Title: Proteome of migrasomes purified from ITM2B-knockdown human 786-O renal carcinoma cells (1 to 204 of 8166)

Migrasomes are membrane-bound vesicles that form at the tips and branch points of retraction fibres left behind by migrating cells, and they can carry cargo away from the cell body. Here, 786-O clear-cell renal carcinoma cells with ITM2B knocked down were grown on fibronectin. Cells and migrasomes were then detached with trypsin, and the migrasomes were separated from cell bodies by differential centrifugation and an iodixanol (Optiprep) density gradient. ITM2B is a transmembrane protein that is often cleaved, and its N-terminal truncated form has been proposed to promote migrasome formation and to sort cargo such as active caspase-7 into them.

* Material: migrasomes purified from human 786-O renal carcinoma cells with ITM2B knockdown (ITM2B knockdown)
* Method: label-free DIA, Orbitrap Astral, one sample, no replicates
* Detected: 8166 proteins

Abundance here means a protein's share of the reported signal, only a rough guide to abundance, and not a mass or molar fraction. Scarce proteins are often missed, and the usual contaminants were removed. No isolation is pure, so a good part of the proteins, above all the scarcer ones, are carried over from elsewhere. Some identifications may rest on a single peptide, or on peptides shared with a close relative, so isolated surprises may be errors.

Actin, cytoplasmic 1 (ACTB): 6.8%, usual location: cytoplasm and cytoskeleton; Histone H4 (H4C1): 2.8%, usual location: nucleus and chromosome; Glyceraldehyde-3-phosphate dehydrogenase (GAPDH): 1.6%, usual location: cytoplasm and cytosol; Elongation factor 1-alpha 1 (EEF1A1): 1.1%, usual location: cytoplasm and nucleus; Alpha-enolase (ENO1): 1.1%, usual location: cytoplasm and cell membrane; Vimentin (VIM): 0.85%, usual location: cytoplasm and cytoskeleton; Tubulin alpha-1C chain (TUBA1C): 0.79%, usual location: cytoplasm and cytoskeleton; Ubiquitin-ribosomal protein eS31 fusion protein (RPS27A): 0.76%, usual location: cytoplasm and nucleus; Galectin-1 (LGALS1): 0.65%, usual location: secreted and extracellular space; 60 kDa heat shock protein, mitochondrial (HSPD1): 0.59%, usual location: mitochondrion; Peptidyl-prolyl cis-trans isomerase A (PPIA): 0.57%, usual location: cytoplasm and secreted; Histone H2AX (H2AX): 0.52%, usual location: nucleus and chromosome; Tubulin alpha-4A chain (TUBA4A): 0.51%, usual location: cytoplasm and cytoskeleton; Annexin A2 (ANXA2): 0.48%, usual location: secreted and extracellular space; Pyruvate kinase PKM (PKM): 0.46%, usual location: cytoplasm and nucleus; Cofilin-1 (CFL1): 0.46%, usual location: nucleus and cytoplasm; Endoplasmic reticulum chaperone BiP (HSPA5): 0.45%, usual location: endoplasmic reticulum and melanosome; 14-3-3 protein epsilon (YWHAE): 0.45%, usual location: nucleus and cytoplasm; Tubulin beta-6 chain (TUBB6): 0.45%, usual location: cytoplasm and cytoskeleton; Myosin light polypeptide 6 (MYL6): 0.43%; L-lactate dehydrogenase A chain (LDHA): 0.43%, usual location: cytoplasm; HLA class I histocompatibility antigen, A alpha chain (HLA-A): 0.43%, usual location: cell membrane and endoplasmic reticulum; Histone H2B type 1-K (H2BC12/H2BC5/H2BC4/…): 0.42%, usual location: nucleus and chromosome; ADP/ATP translocase 2 (SLC25A5): 0.41%, usual location: mitochondrion and membrane; Malate dehydrogenase, mitochondrial (MDH2): 0.41%, usual location: mitochondrion.
Beta-2-microglobulin (B2M): 0.4%, usual location: secreted and cell surface; 10 kDa heat shock protein, mitochondrial (HSPE1): 0.39%, usual location: mitochondrion; Tubulin beta-3 chain (TUBB3): 0.38%, usual location: cytoplasm and cytoskeleton; Calreticulin (CALR): 0.38%, usual location: endoplasmic reticulum and cytoplasm; Heat shock protein HSP 90-alpha (HSP90AA1): 0.38%, usual location: nucleus and cytoplasm; Myosin-9 (MYH9): 0.37%, usual location: cytoplasm and cytoskeleton; Protein disulfide-isomerase A3 (PDIA3): 0.36%, usual location: endoplasmic reticulum and melanosome; 14-3-3 protein zeta/delta (YWHAZ): 0.36%, usual location: cytoplasm and melanosome; Profilin-1 (PFN1): 0.36%, usual location: cytoplasm and cytoskeleton; Peroxiredoxin-1 (PRDX1): 0.36%, usual location: cytoplasm and melanosome; Non-selective voltage-gated ion channel VDAC1 (VDAC1): 0.34%, usual location: mitochondrion and cell membrane; Heat shock protein beta-1 (HSPB1): 0.34%, usual location: cytoplasm and nucleus; Moesin (MSN): 0.34%, usual location: cell membrane and cytoplasm; Histone H3.1 (H3C1): 0.33%, usual location: nucleus and chromosome; Protein disulfide-isomerase (P4HB): 0.32%, usual location: endoplasmic reticulum and melanosome; Myosin regulatory light chain 12B (MYL12B/MYL12A): 0.31%; CD44 antigen (CD44): 0.3%, usual location: cell membrane and cell projection; Lon protease homolog, mitochondrial (LONP1): 0.3%, usual location: mitochondrion; Protein S100-A6 (S100A6): 0.28%, usual location: nucleus and cytoplasm; Histone H3-7 (H3-7): 0.28%, usual location: nucleus and chromosome; Thioredoxin (TXN): 0.28%, usual location: nucleus and cytoplasm; Triosephosphate isomerase (TPI1): 0.27%, usual location: cytoplasm; Nucleoside diphosphate kinase A (NME1): 0.27%, usual location: cytoplasm and nucleus; Tubulin beta chain (TUBB): 0.27%, usual location: cytoplasm and cytoskeleton; Calnexin (CANX): 0.26%, usual location: endoplasmic reticulum and mitochondrion.
Large ribosomal subunit protein P2 (RPLP2): 0.25%; Heat shock protein HSP 90-beta (HSP90AB1): 0.25%, usual location: cytoplasm and melanosome; ATP synthase F(1) complex subunit alpha, mitochondrial (ATP5F1A): 0.25%, usual location: mitochondrion and cell membrane; Alpha-actinin-4 (ACTN4): 0.25%, usual location: nucleus and cytoplasm; Non-selective voltage-gated ion channel VDAC2 (VDAC2): 0.25%, usual location: mitochondrion and membrane; Solute carrier family 2, facilitated glucose transporter member 1 (SLC2A1): 0.25%, usual location: cell membrane and melanosome; Myosin regulatory light polypeptide 9 (MYL9): 0.25%, usual location: cytoplasm and cytoskeleton; Stress-70 protein, mitochondrial (HSPA9): 0.24%, usual location: mitochondrion and nucleus; WASH complex subunit 4 (WASHC4): 0.24%, usual location: early endosome; Heat shock cognate 71 kDa protein (HSPA8): 0.24%, usual location: cytoplasm and melanosome; Peptidyl-prolyl cis-trans isomerase B (PPIB): 0.24%, usual location: virion and endoplasmic reticulum; Endoplasmin (HSP90B1): 0.24%, usual location: endoplasmic reticulum and sarcoplasmic reticulum lumen; AP-2 complex subunit alpha-1 (AP2A1): 0.24%, usual location: cell membrane and membrane; Tropomyosin alpha-1 chain (TPM1): 0.23%, usual location: cytoplasm and cytoskeleton; Basigin (BSG): 0.23%, usual location: melanosome and cell membrane; Ras-related protein Rab-10 (RAB10): 0.22%, usual location: cytoplasmic vesicle membrane and Golgi; Transgelin-2 (TAGLN2): 0.22%; Stalled ribosome sensor GCN1 (GCN1): 0.22%, usual location: cytoplasm; L-lactate dehydrogenase B chain (LDHB): 0.22%, usual location: cytoplasm and mitochondrion; Solute carrier family 25 member 3 (SLC25A3): 0.21%, usual location: mitochondrion; ADP-ribosylation factor 4 (ARF4): 0.21%, usual location: Golgi and membrane; ATP synthase F(1) complex subunit beta, mitochondrial (ATP5F1B): 0.21%, usual location: mitochondrion; Histone H2A type 1-B/E (H2AC4/H2AC11/H2AC7/…): 0.21%, usual location: nucleus and chromosome; Fructose-bisphosphate aldolase A (ALDOA): 0.2%, usual location: cytoplasm and myofibril; Heat shock 70 kDa protein 6 (HSPA6): 0.2%.
Monocarboxylate transporter 4 (SLC16A3): 0.2%, usual location: cell membrane and basolateral cell membrane; Annexin A1 (ANXA1): 0.19%, usual location: nucleus and cytoplasm; Protein disulfide-isomerase A6 (PDIA6): 0.19%, usual location: endoplasmic reticulum and cell membrane; Caveolin-1 (CAV1): 0.19%, usual location: Golgi and cell membrane; Actin, cytoplasmic 2 (ACTG1): 0.18%, usual location: cytoplasm and cytoskeleton; Sodium/potassium-transporting ATPase subunit alpha-1 (ATP1A1): 0.18%, usual location: cell membrane and basolateral cell membrane; Prohibitin 1 (PHB1): 0.17%, usual location: mitochondrion and nucleus; Phosphoglycerate mutase 1 (PGAM1): 0.17%; Eukaryotic translation initiation factor 5A-1 (EIF5A): 0.17%, usual location: cytoplasm and nucleus; Reticulon-4 (RTN4): 0.16%, usual location: endoplasmic reticulum and cell membrane; Elongation factor 2 (EEF2): 0.16%, usual location: cytoplasm and nucleus; ADP/ATP translocase 1 (SLC25A4): 0.16%, usual location: mitochondrion and membrane; Proteasome subunit beta type-4 (PSMB4): 0.16%, usual location: cytoplasm and nucleus; Integrin beta-1 (ITGB1): 0.16%, usual location: cell membrane and cell projection; Neutral cholesterol ester hydrolase 1 (NCEH1): 0.15%, usual location: cell membrane and microsome; Peroxiredoxin-4 (PRDX4): 0.15%, usual location: cytoplasm and endoplasmic reticulum; Filamin-A (FLNA): 0.15%, usual location: cytoplasm and cell cortex; Large ribosomal subunit protein uL10 (RPLP0): 0.15%, usual location: nucleus and cytoplasm; ADP/ATP translocase 3 (SLC25A6): 0.15%, usual location: mitochondrion and membrane; HLA class I histocompatibility antigen, alpha chain E (HLA-E): 0.15%, usual location: cell membrane and Golgi; Macrophage migration inhibitory factor (MIF): 0.15%, usual location: secreted and cytoplasm; Chloride intracellular channel protein 1 (CLIC1): 0.15%, usual location: nucleus and cytoplasm; Guanine nucleotide-binding protein G(i) subunit alpha-2 (GNAI2): 0.15%, usual location: cytoplasm and cytoskeleton; CD151 antigen (CD151): 0.15%, usual location: cell membrane; Prohibitin-2 (PHB2): 0.14%, usual location: mitochondrion and cytoplasm.
WD repeat-containing protein 1 (WDR1): 0.14%, usual location: cytoplasm and cytoskeleton; Amino acid transporter heavy chain SLC3A2 (SLC3A2): 0.14%, usual location: apical cell membrane and cell membrane; Glutaminase kidney isoform, mitochondrial (GLS): 0.14%, usual location: mitochondrion and cytoplasm; Tropomyosin alpha-4 chain (TPM4): 0.14%, usual location: cytoplasm and cytoskeleton; Collagen alpha-1(VII) chain (COL7A1): 0.14%, usual location: secreted and extracellular space; Proteasome adapter and scaffold protein ECM29 (ECPAS): 0.14%, usual location: endoplasmic reticulum and endosome; Alpha-actinin-1 (ACTN1): 0.14%, usual location: cytoplasm and cytoskeleton; Protein diaphanous homolog 2 (DIAPH2): 0.13%, usual location: cytoplasm and cytosol; Guanine nucleotide-binding protein G(I)/G(S)/G(T) subunit beta-1 (GNB1): 0.13%; T-complex protein 11-like protein 1 (TCP11L1): 0.13%; Reticulocalbin-1 (RCN1): 0.13%, usual location: endoplasmic reticulum; Thioredoxin domain-containing protein 5 (TXNDC5): 0.13%, usual location: endoplasmic reticulum; Phosphoglycerate kinase 1 (PGK1): 0.13%, usual location: cytoplasm and cytosol; Clathrin heavy chain 1 (CLTC): 0.13%, usual location: cytoplasmic vesicle membrane and membrane; Guanine nucleotide-binding protein G(s) subunit alpha isoforms short (GNAS): 0.13%, usual location: cell membrane; Ezrin (EZR): 0.13%, usual location: apical cell membrane and cell projection; Methionine aminopeptidase 1 (METAP1): 0.13%, usual location: cytoplasm; Glucosidase 2 subunit beta (PRKCSH): 0.13%, usual location: endoplasmic reticulum; Adenylyl cyclase-associated protein 1 (CAP1): 0.13%, usual location: cell membrane; Dolichyl-diphosphooligosaccharide--protein glycosyltransferase subunit 1 (RPN1): 0.13%, usual location: endoplasmic reticulum and melanosome; Small ribosomal subunit protein eS12 (RPS12): 0.12%, usual location: cytoplasm and nucleus; Filamin-C (FLNC): 0.12%, usual location: cytoplasm and membrane; Keratin, type I cytoskeletal 18 (KRT18): 0.12%, usual location: nucleus and cytoplasm; Neutral alpha-glucosidase AB (GANAB): 0.12%, usual location: endoplasmic reticulum and Golgi; Thymosin beta-10 (TMSB10): 0.12%, usual location: cytoplasm and cytoskeleton.
Dolichyl-diphosphooligosaccharide--protein glycosyltransferase 48 kDa subunit (DDOST): 0.12%, usual location: endoplasmic reticulum; ADP-ribosylation factor 5 (ARF5): 0.12%, usual location: Golgi and cytoplasm; Transforming protein RhoA (RHOA): 0.12%, usual location: cell membrane and cytoplasm; Aspartate aminotransferase, mitochondrial (GOT2): 0.12%, usual location: mitochondrion and cell membrane; Tubulin alpha-8 chain (TUBA8): 0.12%, usual location: cytoplasm and cytoskeleton; La-related protein 1 (LARP1): 0.12%, usual location: cytoplasm and cytoplasmic granule; Eukaryotic initiation factor 4A-I (EIF4A1): 0.12%, usual location: cytoplasm and perinuclear region; CD59 glycoprotein (CD59): 0.12%, usual location: cell membrane and secreted; HLA class I histocompatibility antigen, C alpha chain (HLA-C): 0.12%, usual location: cell membrane and endoplasmic reticulum; Heterogeneous nuclear ribonucleoproteins A2/B1 (HNRNPA2B1): 0.11%, usual location: nucleus and nucleoplasm; Dolichyl-diphosphooligosaccharide--protein glycosyltransferase subunit MAGT1 (MAGT1): 0.11%, usual location: cell membrane and endoplasmic reticulum; Tropomyosin alpha-3 chain (TPM3): 0.11%, usual location: cytoplasm and cytoskeleton; Calumenin (CALU): 0.11%, usual location: endoplasmic reticulum and Golgi; Ras GTPase-activating-like protein IQGAP1 (IQGAP1): 0.11%, usual location: cell membrane and nucleus; Elongation factor 1-gamma (EEF1G): 0.11%; Succinate dehydrogenase [ubiquinone] flavoprotein subunit, mitochondrial (SDHA): 0.11%, usual location: mitochondrion; Large neutral amino acids transporter small subunit 1 (SLC7A5): 0.11%, usual location: apical cell membrane and cell membrane; T-complex protein 1 subunit beta (CCT2): 0.11%, usual location: cytoplasm; Integrin alpha-3 (ITGA3): 0.1%, usual location: cell membrane and cell projection; Methionine aminopeptidase 2 (METAP2): 0.1%, usual location: cytoplasm; Very long-chain specific acyl-CoA dehydrogenase, mitochondrial (ACADVL): 0.1%, usual location: mitochondrion; Fascin (FSCN1): 0.1%, usual location: cytoplasm and cytosol; Heterogeneous nuclear ribonucleoprotein K (HNRNPK): 0.099%, usual location: cytoplasm and nucleus; Small ribosomal subunit protein uS4 (RPS9): 0.099%, usual location: cytoplasm and nucleus; Complement component 1 Q subcomponent-binding protein, mitochondrial (C1QBP): 0.098%, usual location: mitochondrion and nucleus.
Dolichyl-diphosphooligosaccharide--protein glycosyltransferase subunit DAD1 (DAD1): 0.098%, usual location: endoplasmic reticulum; Heterogeneous nuclear ribonucleoprotein A1-like 2 (HNRNPA1L2): 0.096%, usual location: nucleus and cytoplasm; Ubiquitin carboxyl-terminal hydrolase isozyme L1 (UCHL1): 0.096%, usual location: cytoplasm and endoplasmic reticulum; Myeloid-associated differentiation marker (MYADM): 0.095%, usual location: membrane; Keratin, type II cytoskeletal 8 (KRT8): 0.093%, usual location: cytoplasm and nucleus; CD82 antigen (CD82): 0.092%, usual location: cell membrane and cytoplasmic vesicle; Proteasome subunit alpha type-6 (PSMA6): 0.091%, usual location: cytoplasm and nucleus; Poly(rC)-binding protein 2 (PCBP2): 0.09%, usual location: nucleus and cytoplasm; Aminopeptidase N (ANPEP): 0.09%, usual location: cell membrane; Single-stranded DNA-binding protein, mitochondrial (SSBP1): 0.09%, usual location: mitochondrion; Protein-glutamine gamma-glutamyltransferase 2 (TGM2): 0.09%, usual location: cytoplasm and cytosol; Thioredoxin-dependent peroxide reductase, mitochondrial (PRDX3): 0.089%, usual location: mitochondrion and cytoplasm; Neuroblast differentiation-associated protein AHNAK (AHNAK): 0.088%, usual location: nucleus; Ras-related C3 botulinum toxin substrate 2 (RAC2): 0.088%, usual location: cytoplasm; ATP-dependent RNA helicase A (DHX9): 0.087%, usual location: nucleus and nucleoplasm; Voltage-dependent calcium channel subunit alpha-2/delta-1 (CACNA2D1): 0.086%, usual location: membrane and cell membrane; Neutral amino acid transporter B(0) (SLC1A5): 0.086%, usual location: cell membrane and melanosome; Serpin H1 (SERPINH1): 0.086%, usual location: endoplasmic reticulum; Kinesin-like protein KIF23 (KIF23): 0.086%, usual location: nucleus and cytoplasm; Translocon-associated protein subunit alpha (SSR1): 0.086%, usual location: endoplasmic reticulum; Small ribosomal subunit protein uS10 (RPS20): 0.085%, usual location: cytoplasm; Bifunctional phosphoribosylaminoimidazole carboxylase/phosphoribosylaminoimidazole succinocarboxamide synthetase (PAICS): 0.084%; Cytochrome c oxidase subunit 2 (MT-CO2): 0.084%, usual location: mitochondrion; Small ribosomal subunit protein eS8 (RPS8): 0.084%, usual location: cytoplasm and membrane; Microtubule cross-linking factor 1 (MTCL1): 0.084%, usual location: lateral cell membrane and apical cell membrane.
Proteasome subunit alpha type-4 (PSMA4): 0.083%, usual location: cytoplasm and nucleus; Large ribosomal subunit protein eL14 (RPL14): 0.083%, usual location: cytoplasm; Large ribosomal subunit protein bL12m (MRPL12): 0.082%, usual location: mitochondrion; Aldo-keto reductase family 1 member B1 (AKR1B1): 0.081%, usual location: cytoplasm; Protein disulfide-isomerase A4 (PDIA4): 0.081%, usual location: endoplasmic reticulum and melanosome; Large ribosomal subunit protein P1 (RPLP1): 0.081%; Leucine-rich PPR motif-containing protein, mitochondrial (LRPPRC): 0.081%, usual location: mitochondrion and nucleus; Small ribosomal subunit protein RACK1 (RACK1): 0.081%, usual location: cell membrane and cytoplasm; Elongation factor Tu, mitochondrial (TUFM): 0.081%, usual location: mitochondrion; Small ribosomal subunit protein uS5 (RPS2): 0.08%, usual location: cytoplasm and nucleus; ATP-dependent 6-phosphofructokinase, platelet type (PFKP): 0.08%, usual location: cytoplasm; HLA class I histocompatibility antigen, B alpha chain (HLA-B): 0.08%, usual location: cell membrane and endoplasmic reticulum; Nucleophosmin (NPM1): 0.08%, usual location: nucleus and nucleolus; ADP-ribosylation factor 1 (ARF1/ARF3): 0.08%, usual location: Golgi and synapse; Ras-related protein Rab-14 (RAB14): 0.08%, usual location: recycling endosome and early endosome membrane; Guanine nucleotide-binding protein G(I)/G(S)/G(O) subunit gamma-12 (GNG12): 0.079%, usual location: cell membrane; Nucleosome assembly protein 1-like 1 (NAP1L1): 0.079%, usual location: nucleus and melanosome; Ras-related protein Rab-33B (RAB33B): 0.079%, usual location: Golgi and preautophagosomal structure membrane; Superkiller complex protein 8 (SKIC8): 0.078%, usual location: nucleus and cytoplasm; Leucine-rich repeat-containing protein 1 (LRRC1): 0.077%, usual location: cytoplasm and membrane; Aspartyl/asparaginyl beta-hydroxylase (ASPH): 0.077%, usual location: endoplasmic reticulum and sarcoplasmic reticulum membrane; Cytochrome c oxidase subunit 4 isoform 1, mitochondrial (COX4I1): 0.077%, usual location: mitochondrion; Proteasome subunit alpha type-7 (PSMA7): 0.076%, usual location: cytoplasm and nucleus; Leukocyte surface antigen CD47 (CD47): 0.076%, usual location: cell membrane; Epithelial membrane protein 3 (EMP3): 0.076%, usual location: membrane.
Annexin A5 (ANXA5): 0.076%; UDP-glucose 6-dehydrogenase (UGDH): 0.076%; Unconventional myosin-Ic (MYO1C): 0.076%, usual location: cytoplasm and nucleus; Heme oxygenase 2 (HMOX2): 0.075%, usual location: microsome membrane and endoplasmic reticulum.

The most abundant proteins are cytoskeletal (actin, several tubulins, vimentin, myosin-9 and its light chains, cofilin, profilin), together with glycolytic enzymes and chaperones. Surface proteins such as HLA-A, beta-2-microglobulin and CD44 are also prominent, as expected for a membrane-bound vesicle. Histones and mitochondrial proteins (HSPD1, MDH2, ADP/ATP translocase 2, LONP1) also rank highly, so the preparation likely contains some nuclear and mitochondrial material, whether carried by the vesicles or co-isolated from damaged cells.